Serum acylcarnitines in male race walkers immediately after a race walk versus before

Male student race-walking athletes gave fasting serum before a race walk and again immediately after finishing. A targeted LC-MS/MS panel measured serum metabolites, including acylcarnitines. Acylcarnitines carry fatty acids into mitochondria and accumulate in blood when fat oxidation outpaces the downstream pathways.

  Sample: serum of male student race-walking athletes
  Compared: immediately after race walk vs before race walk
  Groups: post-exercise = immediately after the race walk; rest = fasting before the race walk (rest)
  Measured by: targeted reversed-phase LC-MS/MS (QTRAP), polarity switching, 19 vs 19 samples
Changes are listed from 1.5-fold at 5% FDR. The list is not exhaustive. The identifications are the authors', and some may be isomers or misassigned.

Of 98 compounds compared, 25 were higher and none lower in “post-exercise” than in “rest”.

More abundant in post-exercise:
  CAR 16:2: 3.3x, 19/19 agree
  CAR 18:1;O: 3.2x, 19/19 agree
  CAR 2:0: 2.8x, 19/19 agree
  CAR 14:1;O: 2.7x, 18/19 agree
  CAR 15:0: 2.6x, 18/19 agree
  CAR 16:0;O: 2.6x, 19/19 agree
  CAR 16:1;O: 2.5x, 19/19 agree
  CAR 14:2: 2.5x, 19/19 agree
  CAR 14:1: 2.4x, 19/19 agree
  CAR 16:1: 2.4x, 19/19 agree
  CAR 12:0: 2.4x, 19/19 agree
  CAR 12:1: 2.3x, 19/19 agree
  CAR 14:2;O: 2.3x, 16/19 agree
  CAR 16:2;O: 2.2x, 19/19 agree
  CAR 18:3: 2.2x, 19/19 agree
  CAR 14:0;O: 2x, 18/19 agree
  CAR 14:0: 2x, 19/19 agree
  CAR 6:0: 1.9x, 19/19 agree
  CAR 18:1: 1.9x, 19/19 agree
  CAR 13:0: 1.8x, 17/19 agree
  CAR 10:1: 1.8x, 17/19 agree
  CAR 10:2: 1.7x, 17/19 agree
  CAR 17:1: 1.6x, 17/19 agree
  CAR 18:2: 1.6x, 18/19 agree
  CAR 3:0: 1.6x, 17/19 agree

Every change listed is an acylcarnitine, from acetylcarnitine through medium- and long-chain, unsaturated and hydroxylated species, all higher after exercise.